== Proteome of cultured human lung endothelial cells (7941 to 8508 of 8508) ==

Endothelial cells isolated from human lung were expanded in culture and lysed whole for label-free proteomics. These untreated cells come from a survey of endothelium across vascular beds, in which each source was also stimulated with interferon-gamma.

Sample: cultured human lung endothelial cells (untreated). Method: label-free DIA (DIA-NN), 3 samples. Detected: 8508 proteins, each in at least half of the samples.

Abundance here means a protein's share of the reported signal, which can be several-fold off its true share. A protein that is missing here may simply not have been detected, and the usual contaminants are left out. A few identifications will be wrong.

rank	gene	protein id	amount (ppm)	found in
7941	SPICE1	Q8N0Z3	1.5	3/3
7942	TINF2	Q9BSI4	1.5	3/3
7943	KCTD2	Q14681	1.5	3/3
7944	IFI27	P40305	1.5	3/3
7945	ATP11B	Q9Y2G3	1.5	3/3
7946	RAB3IL1	Q8TBN0	1.5	2/3
7947	IL18R1	Q13478	1.5	2/3
7948	AGGF1	Q8N302	1.5	3/3
7949	UBN2	Q6ZU65	1.5	3/3
7950	SENP8	Q96LD8	1.5	3/3
7951	PEX26	Q7Z412	1.5	3/3
7952	GPBP1L1	Q9HC44	1.5	3/3
7953	FAM171B	Q6P995	1.5	3/3
7954	SDCCAG8	Q86SQ7	1.5	3/3
7955	USP22	Q9UPT9	1.5	3/3
7956	WWOX	Q9NZC7	1.5	3/3
7957	HMGN4	O00479	1.5	3/3
7958	RNF216	Q9NWF9	1.5	3/3
7959	ZMAT5	Q9UDW3	1.5	3/3
7960	NOCT	Q9UK39	1.5	3/3
7961	POLE	Q07864	1.5	3/3
7962	HOMER1	Q86YM7	1.5	2/3
7963	C9orf72	Q96LT7	1.5	3/3
7964	TRMT13	Q9NUP7	1.5	3/3
7965	SMYD4	Q8IYR2	1.5	3/3
7966	TAF5L	O75529	1.5	3/3
7967	AJUBA	Q96IF1	1.5	3/3
7968	ERN1	O75460	1.5	3/3
7969	MTRF1L	Q9UGC7	1.5	3/3
7970	HMMR	O75330	1.5	3/3
7971	DYNC2I2	Q96EX3	1.5	3/3
7972	KIFC3	Q9BVG8	1.5	3/3
7973	TRUB2	O95900	1.5	3/3
7974	TMEM39A	Q9NV64	1.5	3/3
7975	AMIGO2	Q86SJ2	1.5	3/3
7976	CNTROB	Q8N137	1.4	3/3
7977	BLTP3B	A0JNW5	1.4	3/3
7978	DNAJC25	Q9H1X3	1.4	3/3
7979	PCGF6	Q9BYE7	1.4	3/3
7980	TADA3	O75528	1.4	3/3
7981	SLC35C2	Q9NQQ7	1.4	3/3
7982	MAML2	Q8IZL2	1.4	2/3
7983	LCORL	Q8N3X6	1.4	3/3
7984	FKBPL	Q9UIM3	1.4	3/3
7985	KLHL6	Q8WZ60	1.4	2/3
7986	ANKRD46	Q86W74	1.4	3/3
7987	KNSTRN	Q9Y448	1.4	2/3
7988	RGMB	Q6NW40	1.4	3/3
7989	ZNG1A	Q9BRT8	1.4	3/3
7990	PROX1	Q92786	1.4	2/3
7991	ULBP3	Q9BZM4	1.4	3/3
7992	LNX2	Q8N448	1.4	3/3
7993	OTUD5	Q96G74	1.4	3/3
7994	PYROXD1	Q8WU10	1.4	3/3
7995	IFI44	Q8TCB0	1.4	3/3
7996	IFT46	Q9NQC8	1.4	3/3
7997	PPP1R35	Q8TAP8	1.4	3/3
7998	FZD8	Q9H461	1.4	3/3
7999	PM20D2	Q8IYS1	1.4	3/3
8000	COQ7	Q99807	1.4	3/3
8001	JOSD1	Q15040	1.4	3/3
8002	THBS3	P49746	1.4	3/3
8003	EZH1	Q92800	1.4	3/3
8004	BLM	P54132	1.4	3/3
8005	TNRC18	O15417	1.4	3/3
8006	ZSCAN26	Q16670	1.4	3/3
8007	TMEM131L	A2VDJ0	1.4	3/3
8008	SNCB	Q16143	1.4	2/3
8009	IGF1	P05019	1.4	3/3
8010	BRMS1L	Q5PSV4	1.4	3/3
8011	BTRC	Q9Y297	1.4	3/3
8012	LIPE	Q05469	1.4	3/3
8013	ATXN7L3	Q14CW9	1.4	3/3
8014	CAMKMT	Q7Z624	1.4	3/3
8015	RAD51	Q06609	1.4	2/3
8016	ATG4C	Q96DT6	1.4	3/3
8017	RHOBTB3	O94955	1.4	2/3
8018	RBFA	Q8N0V3	1.4	2/3
8019	NPAT	Q14207	1.4	3/3
8020	BTBD1	Q9H0C5	1.4	3/3
8021	TSPYL4	Q9UJ04	1.4	3/3
8022	SKA1	Q96BD8	1.4	2/3
8023	CSF1	P09603	1.4	2/3
8024	FAM193B	Q96PV7	1.4	3/3
8025	TXNDC16	Q9P2K2	1.4	3/3
8026	AEBP1	Q8IUX7	1.4	3/3
8027	ITGA4	P13612	1.3	2/3
8028	SLC37A1	P57057	1.3	3/3
8029	CHD9	Q3L8U1	1.3	3/3
8030	ADAMTS9	Q9P2N4	1.3	2/3
8031	EEF2KMT	Q96G04	1.3	3/3
8032	TTC8	Q8TAM2	1.3	3/3
8033	GORAB	Q5T7V8	1.3	3/3
8034	RTTN	Q86VV8	1.3	3/3
8035	FANCI	Q9NVI1	1.3	3/3
8036	GON4L/YY1AP1	Q3T8J9	1.3	3/3
8037	ELK1	P19419	1.3	3/3
8038	NDFIP1	Q9BT67	1.3	2/3
8039	TSEN54	Q7Z6J9	1.3	3/3
8040	NR2F6	P10588	1.3	3/3
8041	FAM117B	Q6P1L5	1.3	3/3
8042	DYNC2LI1	Q8TCX1	1.3	3/3
8043	SYDE1	Q6ZW31	1.3	3/3
8044	TNIP2	Q8NFZ5	1.3	3/3
8045	KCTD18	Q6PI47	1.3	3/3
8046	PLTP	P55058	1.3	3/3
8047	MFSD14B	Q5SR56	1.3	3/3
8048	R3HDM2	Q9Y2K5	1.3	3/3
8049	CLCN5	P51795	1.3	3/3
8050	CKB	P12277	1.3	2/3
8051	TRAF1	Q13077	1.3	2/3
8052	DNAJC15	Q9Y5T4	1.3	2/3
8053	BRMS1	Q9HCU9	1.3	3/3
8054	STEAP1	Q9UHE8	1.3	3/3
8055	TGFBR3	Q03167	1.3	3/3
8056	ENC1	O14682	1.3	3/3
8057	ARF1	P84077	1.3	3/3
8058	YAE1	Q9NRH1	1.3	3/3
8059	NUSAP1	Q9BXS6	1.3	3/3
8060	IFT43	Q96FT9	1.3	3/3
8061	CRACR2A	Q9BSW2	1.3	3/3
8062	LRP6	O75581	1.3	3/3
8063	ST3GAL4	Q11206	1.3	3/3
8064	CPEB4	Q17RY0	1.3	3/3
8065	ADCK5	Q3MIX3	1.3	3/3
8066	GALNT12	Q8IXK2	1.3	2/3
8067	FIGNL1	Q6PIW4	1.3	3/3
8068	TMEM38B	Q9NVV0	1.3	3/3
8069	FAP	Q12884	1.3	2/3
8070	ZBED6	P86452	1.3	3/3
8071	SKA3	Q8IX90	1.3	3/3
8072	RNF141	Q8WVD5	1.3	3/3
8073	RHBDD3	Q9Y3P4	1.2	3/3
8074	B3GALNT1	O75752	1.2	3/3
8075	ANO8	Q9HCE9	1.2	3/3
8076	SIRT1	Q96EB6	1.2	3/3
8077	MKRN1	Q9UHC7	1.2	3/3
8078	CNN1	P51911	1.2	2/3
8079	ITPRIPL2	Q3MIP1	1.2	3/3
8080	NAV2	Q8IVL1	1.2	2/3
8081	KLF6	Q99612	1.2	3/3
8082	ZNF292	O60281	1.2	3/3
8083	SYNPO2	Q9UMS6	1.2	3/3
8084	MLLT6	P55198	1.2	3/3
8085	CEMIP	Q8WUJ3	1.2	3/3
8086	COA1	Q9GZY4	1.2	3/3
8087	AKIRIN2	Q53H80	1.2	3/3
8088	NABP1	Q96AH0	1.2	3/3
8089	IFNAR1	P17181	1.2	3/3
8090	NDST2	P52849	1.2	3/3
8091	RAPGEF4	Q8WZA2	1.2	3/3
8092	ACOX2	Q99424	1.2	2/3
8093	BLTP1	Q2LD37	1.2	3/3
8094	MFHAS1	Q9Y4C4	1.2	3/3
8095	RFXAP	O00287	1.2	3/3
8096	PCDHGA11	Q9Y5H2	1.2	3/3
8097	TOPBP1	Q92547	1.2	2/3
8098	TYW3	Q6IPR3	1.2	3/3
8099	SORBS1	Q9BX66	1.2	3/3
8100	SEMA4D	Q92854	1.2	2/3
8101	USP35	Q9P2H5	1.2	3/3
8102	LTO1	Q8WV07	1.2	3/3
8103	VAV3	Q9UKW4	1.2	3/3
8104	HMGXB3	Q12766	1.2	2/3
8105	INO80B	Q9C086	1.2	3/3
8106	APLF	Q8IW19	1.2	3/3
8107	KCTD20	Q7Z5Y7	1.2	3/3
8108	MAZ	P56270	1.2	3/3
8109	ATAD2B	Q9ULI0	1.2	3/3
8110	ZFHX3	Q15911	1.2	3/3
8111	EID2	Q8N6I1	1.2	3/3
8112	ABCA2	Q9BZC7	1.2	3/3
8113	TCTN1	Q2MV58	1.2	2/3
8114	FAM76A	Q8TAV0	1.2	3/3
8115	SOX13	Q9UN79	1.2	3/3
8116	RCBTB1	Q8NDN9	1.2	3/3
8117	SLC39A7	Q92504	1.2	3/3
8118	TRMT2B	Q96GJ1	1.2	3/3
8119	IL3RA	P26951	1.2	2/3
8120	HMGN3	Q15651	1.2	2/3
8121	NRSN2	Q9GZP1	1.2	2/3
8122	USP42	Q9H9J4	1.2	3/3
8123	RIMKLB	Q9ULI2	1.2	3/3
8124	PPIP5K1	Q6PFW1	1.2	3/3
8125	F2RL1	P55085	1.2	2/3
8126	FAM124A	Q86V42	1.2	3/3
8127	NIBAN1	Q9BZQ8	1.2	3/3
8128	ERRFI1	Q9UJM3	1.2	2/3
8129	RUSC2	Q8N2Y8	1.2	3/3
8130	RASA2	Q15283	1.2	3/3
8131	TRIM37	O94972	1.2	3/3
8132	ZNF131	P52739	1.2	3/3
8133	BICRA	Q9NZM4	1.2	3/3
8134	ADIPOR1	Q96A54	1.2	3/3
8135	ZNF503	Q96F45	1.1	3/3
8136	ECT2	Q9H8V3	1.1	2/3
8137	FST	P19883	1.1	2/3
8138	AIF1L	Q9BQI0	1.1	3/3
8139	ARHGEF40	Q8TER5	1.1	3/3
8140	ZNF532	Q9HCE3	1.1	3/3
8141	AMD1	P17707	1.1	3/3
8142	TRAF5	O00463	1.1	3/3
8143	FIZ1	Q96SL8	1.1	3/3
8144	TYSND1	Q2T9J0	1.1	3/3
8145	NBEAL1	Q6ZS30	1.1	3/3
8146	DGCR2	P98153	1.1	3/3
8147	ST3GAL5	Q9UNP4	1.1	2/3
8148	TCTN2	Q96GX1	1.1	3/3
8149	AZI2	Q9H6S1	1.1	3/3
8150	ENTPD4	Q9Y227	1.1	3/3
8151	ZZZ3	Q8IYH5	1.1	3/3
8152	GATA3	P23771	1.1	3/3
8153	LEPR	P48357	1.1	3/3
8154	ADAMTS12	P58397	1.1	3/3
8155	DCLK1	O15075	1.1	3/3
8156	ZNF106	Q9H2Y7	1.1	3/3
8157	HVCN1	Q96D96	1.1	3/3
8158	UBOX5	O94941	1.1	3/3
8159	ZNF324	O75467	1.1	3/3
8160	TNFRSF1B	P20333	1.1	2/3
8161	TICAM1	Q8IUC6	1.1	3/3
8162	PANK3	Q9H999	1.1	3/3
8163	PLEKHG4	Q58EX7	1.1	2/3
8164	PER1	O15534	1.1	3/3
8165	PITPNM3	Q9BZ71	1.1	2/3
8166	ZNF771	Q7L3S4	1.1	3/3
8167	ARMCX4	Q5H9R4	1.1	3/3
8168	PLXNA4	Q9HCM2	1.1	3/3
8169	AREL1	O15033	1.1	3/3
8170	KLHL21	Q9UJP4	1.1	3/3
8171	PTPRS	Q13332	1.1	3/3
8172	USP46	P62068	1.1	2/3
8173	TOPORS	Q9NS56	1.1	3/3
8174	TPPP3	Q9BW30	1.1	2/3
8175	C1QTNF6	Q9BXI9	1.1	2/3
8176	CFAP157	Q5JU67	1.1	3/3
8177	LIFR	P42702	1.1	2/3
8178	ZNF865	P0CJ78	1.1	2/3
8179	GJC1	P36383	1.1	3/3
8180	PCGF5	Q86SE9	1.1	2/3
8181	FAM219B	Q5XKK7	1.1	3/3
8182	LIN37	Q96GY3	1.1	3/3
8183	ALPK3	Q96L96	1.1	3/3
8184	TNKS	O95271	1.1	3/3
8185	USP18	Q9UMW8	1.1	2/3
8186	C2CD3	Q4AC94	1.1	2/3
8187	ATL1	Q8WXF7	1	2/3
8188	ACVR1B	P36896	1	3/3
8189	CNNM4	Q6P4Q7	1	3/3
8190	ZWINT	O95229	1	3/3
8191	ZDHHC17	Q8IUH5	1	3/3
8192	PCGF2	P35227	1	3/3
8193	FBXO17	Q96EF6	1	2/3
8194	REX1BD	Q96EN9	1	3/3
8195	FHIT	P49789	1	3/3
8196	STK35	Q8TDR2	1	3/3
8197	ZNF195	O14628	1	2/3
8198	CEP89	Q96ST8	1	3/3
8199	OFD1	O75665	1	3/3
8200	CCDC82	Q8N4S0	1	2/3
8201	SLC5A3	P53794	1	3/3
8202	PLA1A	Q53H76	1	2/3
8203	CDCA7L	Q96GN5	1	3/3
8204	CCNC	P24863	1	2/3
8205	IGFBP3	P17936	1	3/3
8206	CACHD1	Q5VU97	1	3/3
8207	CPVL	Q9H3G5	1	2/3
8208	LRRC8B	Q6P9F7	1	2/3
8209	USP53	Q70EK8	1	3/3
8210	SMC1B	Q8NDV3	1	2/3
8211	NDFIP2	Q9NV92	1	3/3
8212	FBLN7	Q53RD9	1	2/3
8213	PARD3B	Q8TEW8	1	3/3
8214	PRKCQ	Q04759	0.99	2/3
8215	MRAS	O14807	0.99	2/3
8216	LOXL1	Q08397	0.99	2/3
8217	RNF130	Q86XS8	0.99	2/3
8218	PLCD4	Q9BRC7	0.99	2/3
8219	ZNF646	O15015	0.99	3/3
8220	LRIG2	O94898	0.98	3/3
8221	CCP110	O43303	0.98	3/3
8222	FOXO3	O43524	0.98	3/3
8223	HAL	P42357	0.98	3/3
8224	CRCP	O75575	0.97	3/3
8225	TMEM134	Q9H6X4	0.97	3/3
8226	MTF2	Q9Y483	0.97	3/3
8227	MAPK13	O15264	0.97	2/3
8228	TMEM147	Q9BVK8	0.97	3/3
8229	MOCOS	Q96EN8	0.97	2/3
8230	NPHP4	O75161	0.97	3/3
8231	ANKRD10	Q9NXR5	0.97	3/3
8232	TOB2	Q14106	0.97	3/3
8233	AGAP1	Q9UPQ3	0.97	3/3
8234	PDE10A	Q9Y233	0.96	3/3
8235	MIGA1	Q8NAN2	0.96	3/3
8236	ZSCAN18	Q8TBC5	0.96	2/3
8237	SKP2	Q13309	0.95	2/3
8238	TGFB2	P61812	0.95	2/3
8239	PXMP4	Q9Y6I8	0.95	2/3
8240	CEP128	Q6ZU80	0.95	3/3
8241	KMT2B	Q9UMN6	0.94	3/3
8242	ECHDC3	Q96DC8	0.94	2/3
8243	COQ10B	Q9H8M1	0.94	3/3
8244	ZC3H3	Q8IXZ2	0.94	3/3
8245	PIAS3	Q9Y6X2	0.94	2/3
8246	SMIM7	Q9BQ49	0.94	3/3
8247	MAP3K1	Q13233	0.94	3/3
8248	TAF1C	Q15572	0.94	3/3
8249	NLGN1	Q8N2Q7	0.93	2/3
8250	DTWD1	Q8N5C7	0.93	2/3
8251	SANBR	Q6NSI8	0.92	3/3
8252	CDKN1C	P49918	0.92	3/3
8253	INO80D	Q53TQ3	0.92	3/3
8254	MMP10	P09238	0.92	2/3
8255	BRWD1	Q9NSI6	0.91	2/3
8256	ZBTB9	Q96C00	0.91	3/3
8257	NINJ1	Q92982	0.91	3/3
8258	DSE	Q9UL01	0.91	2/3
8259	ZBTB20	Q9HC78	0.9	3/3
8260	GPR176	Q14439	0.9	2/3
8261	CTC1	Q2NKJ3	0.9	3/3
8262	MRNIP	Q6NTE8	0.9	3/3
8263	NSD1	Q96L73	0.89	3/3
8264	ZNF276	Q8N554	0.89	3/3
8265	ARID4A	P29374	0.89	3/3
8266	SLC22A4	Q9H015	0.89	3/3
8267	COL4A6	Q14031	0.89	2/3
8268	KLRG1	Q96E93	0.88	3/3
8269	ZNF791	Q3KP31	0.88	3/3
8270	ALPK1	Q96QP1	0.88	3/3
8271	LMBRD2	Q68DH5	0.88	3/3
8272	CENPF	P49454	0.88	2/3
8273	STAB2	Q8WWQ8	0.88	2/3
8274	ARMC7	Q9H6L4	0.88	2/3
8275	PPP1R3B	Q86XI6	0.87	3/3
8276	DMAC1	Q96GE9	0.87	3/3
8277	LDLRAD3	Q86YD5	0.87	3/3
8278	TPRN	Q4KMQ1	0.87	3/3
8279	BCL6B	Q8N143	0.87	3/3
8280	LCOR	Q96JN0	0.87	2/3
8281	PCDHB13	Q9Y5F0	0.86	2/3
8282	TP53	P04637	0.86	3/3
8283	SOWAHC	Q53LP3	0.86	3/3
8284	ATP7B	P35670	0.85	3/3
8285	CDCA2	Q69YH5	0.85	2/3
8286	CDC25C	P30307	0.85	2/3
8287	PTS	Q03393	0.85	2/3
8288	CBX4	O00257	0.84	3/3
8289	RTN1	Q16799	0.84	3/3
8290	HACD1	B0YJ81	0.84	3/3
8291	RUBCN	Q92622	0.84	3/3
8292	ACAP3	Q96P50	0.83	3/3
8293	SPRING1	Q9H741	0.83	3/3
8294	RSBN1L	Q6PCB5	0.83	3/3
8295	ZNHIT1	O43257	0.83	3/3
8296	LYSMD1	Q96S90	0.83	3/3
8297	LYPD1	Q8N2G4	0.83	2/3
8298	NCOA2	Q15596	0.83	3/3
8299	DDIT4	Q9NX09	0.82	3/3
8300	ABHD17C	Q6PCB6	0.82	3/3
8301	SAMTOR	Q1RMZ1	0.82	3/3
8302	ADCY7	P51828	0.82	3/3
8303	PHF19	Q5T6S3	0.82	2/3
8304	IL10RB	Q08334	0.82	2/3
8305	TNFSF15	O95150	0.81	2/3
8306	GTDC1	Q4AE62	0.81	3/3
8307	DHX58	Q96C10	0.81	2/3
8308	ANTXR1	Q9H6X2	0.81	2/3
8309	TMEM143	Q96AN5	0.81	3/3
8310	ACKR3	P25106	0.8	3/3
8311	PCLAF	Q15004	0.8	3/3
8312	NGRN	Q9NPE2	0.8	3/3
8313	DIS3L	Q8TF46	0.8	3/3
8314	LCMT2	O60294	0.8	3/3
8315	INAFM2	P0DMQ5	0.8	2/3
8316	STX1A	Q16623	0.8	3/3
8317	KANSL2	Q9H9L4	0.79	3/3
8318	DISC1	Q9NRI5	0.79	3/3
8319	EPS8L1	Q8TE68	0.78	3/3
8320	TRIM14	Q14142	0.78	2/3
8321	REPS2	Q8NFH8	0.78	2/3
8322	MTG2	Q9H4K7	0.78	3/3
8323	PCDH7	O60245	0.78	2/3
8324	COQ2	Q96H96	0.77	2/3
8325	MASTL	Q96GX5	0.77	2/3
8326	ARL4A	P40617	0.77	2/3
8327	KCNAB1	Q14722	0.77	2/3
8328	SENP5	Q96HI0	0.77	3/3
8329	LRIG3	Q6UXM1	0.76	2/3
8330	ZDHHC2	Q9UIJ5	0.76	2/3
8331	NUDT12	Q9BQG2	0.76	3/3
8332	PCDHB15	Q9Y5E8	0.76	3/3
8333	SLC67A1	Q96BI1	0.76	2/3
8334	PELI1	Q96FA3	0.76	3/3
8335	TRIM2	Q9C040	0.76	2/3
8336	EFNB3	Q15768	0.75	2/3
8337	RILP	Q96NA2	0.75	2/3
8338	ABCB11	O95342	0.75	2/3
8339	N4BP2L2	Q92802	0.75	2/3
8340	SMAD6	O43541	0.74	3/3
8341	RESF1	Q9HCM1	0.74	3/3
8342	NFIL3	Q16649	0.74	3/3
8343	PDE4B	Q07343	0.73	3/3
8344	ZFYVE28	Q9HCC9	0.73	3/3
8345	CMPK2	Q5EBM0	0.72	2/3
8346	PLEKHG3	A1L390	0.72	3/3
8347	PCDHGA4	Q9Y5G9	0.72	2/3
8348	ZNF654	Q8IZM8	0.71	3/3
8349	SSBP2	P81877	0.71	3/3
8350	ENTPD7	Q9NQZ7	0.71	3/3
8351	ZNF280D	Q6N043	0.71	3/3
8352	CPT1C	Q8TCG5	0.71	3/3
8353	IFIT2	P09913	0.71	2/3
8354	HOMEZ	Q8IX15	0.71	3/3
8355	HPS1	Q92902	0.71	3/3
8356	OTUD1	Q5VV17	0.71	3/3
8357	FANCD2	Q9BXW9	0.71	2/3
8358	HSPBAP1	Q96EW2	0.7	3/3
8359	WHR1	P49842	0.7	2/3
8360	CENPH	Q9H3R5	0.7	2/3
8361	HOXA11	P31270	0.69	2/3
8362	ASXL1	Q8IXJ9	0.69	2/3
8363	COL5A3	P25940	0.69	2/3
8364	MEIS1/MEIS2	O00470	0.69	2/3
8365	ZBTB7B	O15156	0.68	2/3
8366	SDC4	P31431	0.68	2/3
8367	FMNL1	O95466	0.67	2/3
8368	USP30	Q70CQ3	0.67	2/3
8369	IFT80	Q9P2H3	0.67	2/3
8370	DEAF1	O75398	0.67	2/3
8371	RMI2	Q96E14	0.67	2/3
8372	ELK4	P28324	0.66	3/3
8373	RBL1	P28749	0.66	2/3
8374	UBE2Q2	Q8WVN8	0.66	3/3
8375	TMEM62	Q0P6H9	0.66	3/3
8376	CFAP97	Q9P2B7	0.66	3/3
8377	MYH15	Q9Y2K3	0.65	2/3
8378	NR1H2	P55055	0.65	2/3
8379	OMA1	Q96E52	0.64	2/3
8380	BBC3	Q9BXH1	0.64	3/3
8381	ZNF639	Q9UID6	0.64	2/3
8382	IL16	Q14005	0.63	2/3
8383	TNFRSF21	O75509	0.63	3/3
8384	PTPN18	Q99952	0.63	3/3
8385	PSD3	Q9NYI0	0.63	2/3
8386	MID2	Q9UJV3	0.62	3/3
8387	CD302	Q8IX05	0.62	3/3
8388	SIRT7	Q9NRC8	0.62	2/3
8389	ZFPM2	Q8WW38	0.61	2/3
8390	ING2	Q9H160	0.61	3/3
8391	MARK1	Q9P0L2	0.61	3/3
8392	BLZF1	Q9H2G9	0.61	3/3
8393	ALDH5A1	P51649	0.6	2/3
8394	FOXF1	Q12946	0.6	3/3
8395	TNFRSF14	Q92956	0.59	2/3
8396	TMCO6	Q96DC7	0.59	3/3
8397	N4BP2	Q86UW6	0.59	3/3
8398	ZNF217	O75362	0.59	3/3
8399	CEP135	Q66GS9	0.59	3/3
8400	KMT2C	Q8NEZ4	0.58	2/3
8401	LIPT1	Q9Y234	0.58	3/3
8402	ASNSD1	Q9NWL6	0.58	3/3
8403	FUOM	A2VDF0	0.58	2/3
8404	OTUB2	Q96DC9	0.58	2/3
8405	STC2	O76061	0.58	2/3
8406	CYTL1	Q9NRR1	0.57	3/3
8407	ZNF407	Q9C0G0	0.57	3/3
8408	TOX	O94900	0.57	2/3
8409	NEU3	Q9UQ49	0.57	2/3
8410	RTL10	Q7L3V2	0.57	2/3
8411	MLLT10	P55197	0.56	3/3
8412	A4GALT	Q9NPC4	0.56	3/3
8413	NRG1	Q02297	0.56	2/3
8414	GZF1	Q9H116	0.55	3/3
8415	SFR1	Q86XK3	0.55	3/3
8416	CPXM1	Q96SM3	0.55	3/3
8417	STK17B	O94768	0.55	3/3
8418	ZNF277	Q9NRM2	0.55	2/3
8419	KCNN3	Q9UGI6	0.53	3/3
8420	ADSS1	Q8N142	0.53	2/3
8421	ZNF8	P17098	0.53	2/3
8422	PBX1	P40424	0.53	2/3
8423	PLXNB3	Q9ULL4	0.53	3/3
8424	PRR3	P79522	0.53	3/3
8425	FIRRM	Q9NSG2	0.53	2/3
8426	MAPDA	Q6DHV7	0.53	2/3
8427	PRICKLE2	Q7Z3G6	0.52	2/3
8428	TATDN2	Q93075	0.51	3/3
8429	CNKSR3	Q6P9H4	0.51	2/3
8430	EPC2	Q52LR7	0.5	2/3
8431	FBXL2	Q9UKC9	0.5	2/3
8432	RNF6	Q9Y252	0.5	2/3
8433	OPLAH	O14841	0.5	2/3
8434	MBTD1	Q05BQ5	0.49	3/3
8435	BMP4	P12644	0.49	3/3
8436	KIAA1549	Q9HCM3	0.48	3/3
8437	LACC1	Q8IV20	0.48	3/3
8438	NAB1	Q13506	0.48	3/3
8439	MAN1C1	Q9NR34	0.48	2/3
8440	TIPIN	Q9BVW5	0.48	2/3
8441	DNAH8	Q96JB1	0.47	3/3
8442	IPMK	Q8NFU5	0.47	2/3
8443	RNF144B	Q7Z419	0.47	2/3
8444	SKI	P12755	0.47	3/3
8445	IFRD1	O00458	0.47	3/3
8446	SH3BP5L	Q7L8J4	0.47	2/3
8447	WDFY2	Q96P53	0.46	2/3
8448	ABCA1	O95477	0.45	2/3
8449	TNFSF10	P50591	0.45	2/3
8450	CHST11	Q9NPF2	0.45	2/3
8451	PTPDC1	A2A3K4	0.45	3/3
8452	RCBTB2	O95199	0.45	3/3
8453	FAM117A	Q9C073	0.45	2/3
8454	MELK	Q14680	0.44	2/3
8455	TRDMT1	O14717	0.44	2/3
8456	POLL	Q9UGP5	0.44	3/3
8457	IRF7	Q92985	0.44	2/3
8458	MBP	P02686	0.43	2/3
8459	TERF1	P54274	0.43	2/3
8460	CDCA5	Q96FF9	0.43	2/3
8461	SCLT1	Q96NL6	0.43	2/3
8462	CRY2	Q49AN0	0.43	2/3
8463	SMARCD3	Q6STE5	0.42	2/3
8464	CELSR1	Q9NYQ6	0.42	3/3
8465	CGAS	Q8N884	0.4	2/3
8466	SNAPC3	Q92966	0.4	3/3
8467	WBP1L	Q9NX94	0.4	3/3
8468	ADNP2	Q6IQ32	0.39	2/3
8469	RNF135	Q8IUD6	0.39	2/3
8470	ARSJ	Q5FYB0	0.39	3/3
8471	PGAP4	Q9BRR3	0.39	2/3
8472	FAM78A	Q5JUQ0	0.39	2/3
8473	COA8	Q96IL0	0.38	3/3
8474	MCRIP2	Q9BUT9	0.38	2/3
8475	WDR62	O43379	0.37	2/3
8476	FCHO1	O14526	0.36	2/3
8477	HIVEP1	P15822	0.36	3/3
8478	RAD51AP1	Q96B01	0.36	2/3
8479	E2F3	O00716	0.36	3/3
8480	GID4	Q8IVV7	0.35	2/3
8481	FICD	Q9BVA6	0.35	2/3
8482	TCIM	Q9NR00	0.35	2/3
8483	PAPLN	O95428	0.34	2/3
8484	ATP2B2	Q01814	0.33	2/3
8485	DYNC2I1	Q8WVS4	0.32	2/3
8486	RAMP2	O60895	0.31	2/3
8487	CAMK1D	Q8IU85	0.31	2/3
8488	ZCCHC7	Q8N3Z6	0.31	2/3
8489	ZNF267	Q14586	0.31	2/3
8490	BARGIN/SH3BP1	Q6ZT62	0.3	2/3
8491	SLC25A26	Q70HW3	0.3	2/3
8492	CENPU	Q71F23	0.29	2/3
8493	CHST3	Q7LGC8	0.29	2/3
8494	RASA4	O43374	0.28	2/3
8495	ZNF697	Q5TEC3	0.28	2/3
8496	PKP2	Q99959	0.28	2/3
8497	BCL2L11	O43521	0.27	3/3
8498	MDM1	Q8TC05	0.26	2/3
8499	DOP1A	Q5JWR5	0.26	2/3
8500	SPNS2	Q8IVW8	0.25	3/3
8501	BTN3A2	P78410	0.24	2/3
8502	RAD18	Q9NS91	0.23	2/3
8503	CSF2RB	P32927	0.23	2/3
8504	FMOD	Q06828	0.22	2/3
8505	SREBF2	Q12772	0.22	2/3
8506	SEZ6L2	Q6UXD5	0.19	2/3
8507	NOS1AP	O75052	0.099	2/3
8508	SLC43A2	Q8N370	0.085	2/3